# Rab30, RAB30, member RAS onco family in Rattus norvegicus

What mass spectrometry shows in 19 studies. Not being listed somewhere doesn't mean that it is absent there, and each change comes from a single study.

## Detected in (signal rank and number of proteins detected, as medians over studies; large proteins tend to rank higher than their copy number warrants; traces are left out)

neurointermediate lobe of pituitary  #3000 of 7400 (2 studies, 2300 to 3700)
cerebellar white matter  #3000 of 4900 (1 study)
cerebral cortex  #2700 of 3900 (1 study)
cerebellum molecular layer  #3200 of 5100 (1 study)
trigeminal ganglion  #3100 of 4800 (1 study)
nucleus accumbens  #3100 of 4600 (1 study)
hippocampus  #3400 of 5600 (5 studies, 2600 to 3900)
bone marrow mesenchymal stromal cells  #3900 of 7300 (1 study)
INS-1E cells  #4800 of 10000 (1 study)
frontal cortex  #3300 of 4800 (1 study)
cardiomyocytes  #3600 of 5500 (1 study)

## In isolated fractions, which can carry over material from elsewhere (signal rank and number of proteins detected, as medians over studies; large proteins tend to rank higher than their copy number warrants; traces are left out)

brain, synaptic vesicles  #120 of 2300 (2 studies, 46 to 180)
INS-1E cells, membranes  #2700 of 9300 (1 study)

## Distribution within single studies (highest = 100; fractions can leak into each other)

fractions of INS-1E cells: membranes 100, whole 40, nucleus 20, cytoplasm 12

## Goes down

3 days of differentiation vs undifferentiated myoblasts, in membrane-enriched fraction of rat L6 myoblast cell line differentiated into myotubes: 1.7-fold (n=3)
7-day myotubes vs undifferentiated myoblasts, in membrane-enriched fraction of rat L6 myoblast cell line differentiated into myotubes: 2.5-fold (n=3)
morphine (10 mg/kg daily, 10 days) vs saline control, in liver microsomal fraction of adult male Wistar rats: 1.7-fold (n=3)
3D spheroid culture vs 2D monolayer culture, in primary cells from DMBA-induced mammary tumours of female Wistar rats, expanded in culture: 2.1-fold (n=5)

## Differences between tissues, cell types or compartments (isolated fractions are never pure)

synaptic vesicle fraction vs synaptosome fraction, in Rattus norvegicus brain: 8.8-fold higher (n=3)
cytoplasm vs total lysate, in Rattus norvegicus INS-1E cells: 4.7-fold lower (n=3)
membrane fraction vs total lysate, in Rattus norvegicus INS-1E cells: 2-fold higher (n=3)
nucleus vs total lysate, in Rattus norvegicus INS-1E cells: 2.2-fold lower (n=3)